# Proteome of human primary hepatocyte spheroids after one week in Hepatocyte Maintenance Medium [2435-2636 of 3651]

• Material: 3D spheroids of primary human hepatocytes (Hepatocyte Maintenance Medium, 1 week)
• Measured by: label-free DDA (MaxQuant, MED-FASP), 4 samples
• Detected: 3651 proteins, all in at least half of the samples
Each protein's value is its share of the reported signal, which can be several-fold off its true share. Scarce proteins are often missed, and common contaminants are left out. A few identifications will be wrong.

Rank	Gene	Abundance (ppm)	Detected in
2435	SELENOF	6.9	4/4
2436	FADS1	6.9	3/4
2437	GOSR1	6.9	3/4
2438	LARP4	6.8	3/4
2439	EMC2	6.8	3/4
2440	WASF2	6.8	4/4
2441	UBL5	6.8	3/4
2442	LRRFIP2	6.8	3/4
2443	PCSK6	6.8	4/4
2444	RIPK1	6.8	3/4
2445	SPEN	6.7	2/4
2446	PEF1	6.7	3/4
2447	HOOK3	6.7	3/4
2448	NUP133	6.7	4/4
2449	RPS6KA3	6.7	3/4
2450	RPS29	6.7	2/4
2451	PLOD1	6.7	4/4
2452	ATG7	6.7	2/4
2453	LMF1	6.7	4/4
2454	WDR44	6.7	4/4
2455	CYP2J2	6.7	4/4
2456	SLC39A11	6.7	4/4
2457	ALG6	6.6	4/4
2458	GOLT1B	6.6	3/4
2459	EEFSEC	6.6	4/4
2460	VPS26C	6.6	4/4
2461	SLCO2B1	6.6	4/4
2462	NECTIN2	6.5	4/4
2463	MAN2C1	6.5	4/4
2464	LZIC	6.5	3/4
2465	MRPL49	6.5	3/4
2466	SPPL2A	6.5	3/4
2467	DDC	6.5	3/4
2468	MARS2	6.4	3/4
2469	LAMTOR1	6.4	3/4
2470	NAPG	6.4	3/4
2471	EPS15	6.4	3/4
2472	EIF2A	6.4	3/4
2473	COQ7	6.4	3/4
2474	ICAM1	6.4	4/4
2475	CRELD1	6.4	3/4
2476	TMX1	6.4	3/4
2477	PDCD11	6.3	4/4
2478	MIPEP	6.3	4/4
2479	BLM	6.3	2/4
2480	ANO1	6.3	3/4
2481	DLG1	6.2	3/4
2482	RAB4A	6.2	4/4
2483	TRIM4	6.2	2/4
2484	AARS2	6.2	4/4
2485	OSTF1	6.2	3/4
2486	MRPL19	6.2	3/4
2487	TAPT1	6.2	4/4
2488	ARPP19	6.2	3/4
2489	S100A11	6.2	2/4
2490	PFDN5	6.2	3/4
2491	OPTN	6.2	3/4
2492	DDX21	6.1	4/4
2493	DCAF11	6.1	4/4
2494	NAA50	6.1	3/4
2495	MMP24OS	6.1	4/4
2496	RRP1	6.1	4/4
2497	UBXN1	6.1	4/4
2498	BAG3	6.1	4/4
2499	AMPD2	6.1	4/4
2500	NUDCD2	6.1	4/4
2501	SRSF5	6.1	3/4
2502	HTRA2	6.1	4/4
2503	SLC43A1	6	4/4
2504	GFER	6	4/4
2505	TMPO	6	3/4
2506	PCNP	6	3/4
2507	RAB17	6	3/4
2508	SNRPC	6	2/4
2509	AGPAT2	6	3/4
2510	TMEM214	6	3/4
2511	TMEM70	6	2/4
2512	CHORDC1	5.9	2/4
2513	IFIT1	5.9	4/4
2514	EIF2AK2	5.9	3/4
2515	FAM98B	5.9	3/4
2516	RFTN1	5.9	3/4
2517	TRIM47	5.9	4/4
2518	AP1S1	5.9	4/4
2519	KIAA1217	5.9	4/4
2520	F13A1	5.9	3/4
2521	P4HA2	5.8	3/4
2522	FNDC3A	5.8	3/4
2523	ANP32E	5.8	4/4
2524	CADM1	5.8	4/4
2525	TMX4	5.8	3/4
2526	FCSK	5.8	4/4
2527	CUL5	5.8	2/4
2528	IFI30	5.8	4/4
2529	CASP6	5.8	3/4
2530	CUTC	5.8	4/4
2531	CHID1	5.8	3/4
2532	EPB41L5	5.8	3/4
2533	CMC1	5.8	2/4
2534	GSTP1	5.8	4/4
2535	PIK3AP1	5.8	3/4
2536	REXO2	5.7	3/4
2537	TATDN1	5.7	3/4
2538	LMAN2L	5.7	4/4
2539	HSPBP1	5.7	3/4
2540	STAT5B/STAT5A	5.7	4/4
2541	CPSF2	5.6	3/4
2542	TMEM256	5.6	3/4
2543	PALMD	5.6	3/4
2544	PPP2R5E	5.6	4/4
2545	STAT2	5.6	4/4
2546	ISCU	5.6	2/4
2547	PTRHD1	5.6	2/4
2548	HECTD1	5.6	4/4
2549	NARS2	5.6	4/4
2550	IPO4	5.5	4/4
2551	LY75/CD302	5.5	4/4
2552	THUMPD1	5.5	2/4
2553	FNTA	5.5	2/4
2554	WNK3	5.5	2/4
2555	PFN2	5.5	4/4
2556	FN3KRP	5.5	2/4
2557	YARS2	5.4	2/4
2558	ABHD6	5.4	2/4
2559	SLC27A4	5.4	3/4
2560	ESYT2	5.4	3/4
2561	ELOVL2	5.4	3/4
2562	SPATA20	5.4	4/4
2563	OXSM	5.4	4/4
2564	UBA2	5.4	4/4
2565	RRS1	5.3	3/4
2566	PTPN1	5.3	2/4
2567	PLOD2	5.3	3/4
2568	PYCR3	5.3	4/4
2569	GIPC1	5.3	4/4
2570	HMOX1	5.3	3/4
2571	DDX18	5.3	4/4
2572	ITGAV	5.3	4/4
2573	PEX5	5.3	4/4
2574	RBM15	5.3	3/4
2575	MSRA	5.3	2/4
2576	MRI1	5.3	4/4
2577	AUH	5.2	3/4
2578	FKBP8	5.2	3/4
2579	NENF	5.2	4/4
2580	GIPC2	5.2	4/4
2581	RHEB	5.2	3/4
2582	KANK2	5.2	3/4
2583	DTD1	5.2	3/4
2584	HDGFL2	5.2	4/4
2585	SLC35B2	5.2	3/4
2586	NUP62	5.2	3/4
2587	TAPBP	5.2	4/4
2588	CRKL	5.2	2/4
2589	CD46	5.1	3/4
2590	AOC3	5.1	4/4
2591	MRPL39	5.1	3/4
2592	PNPLA8	5.1	4/4
2593	SOWAHC	5.1	4/4
2594	ALG11	5.1	3/4
2595	HBS1L	5.1	3/4
2596	DDX41	5.1	4/4
2597	IGLC2/IGLC3/IGLC1/…	5.1	3/4
2598	DGLUCY	5.1	2/4
2599	NUBP2	5.1	3/4
2600	PSIP1	5.1	3/4
2601	CYSTM1	5.1	4/4
2602	DIAPH2	5.1	3/4
2603	MRPL10	5	4/4
2604	TRABD	5	4/4
2605	MT-ND1	5	3/4
2606	RPA2	5	2/4
2607	XPO7	5	4/4
2608	INPP1	5	2/4
2609	NEU1	5	4/4
2610	ASPSCR1	5	3/4
2611	MAP3K20	5	4/4
2612	DYNLRB1	5	3/4
2613	MAPRE1	4.9	3/4
2614	GLS	4.9	2/4
2615	PPT1	4.9	2/4
2616	PLPP6	4.9	4/4
2617	REV3L	4.9	2/4
2618	GOLGA2	4.9	4/4
2619	NDUFC1	4.9	2/4
2620	TCEA3	4.9	3/4
2621	STXBP3	4.9	3/4
2622	MTHFD1L	4.9	3/4
2623	NFU1	4.9	2/4
2624	ARFGAP3	4.9	3/4
2625	EIF4EBP1	4.9	2/4
2626	TMEM41B	4.9	4/4
2627	STX12	4.9	4/4
2628	NUP98	4.9	4/4
2629	FTSJ3	4.8	4/4
2630	VPS28	4.8	3/4
2631	TM9SF4	4.8	3/4
2632	ASCC3	4.8	4/4
2633	MRPL11	4.8	3/4
2634	TPR	4.8	3/4
2635	TMEM245	4.8	3/4
2636	CCDC90B	4.8	3/4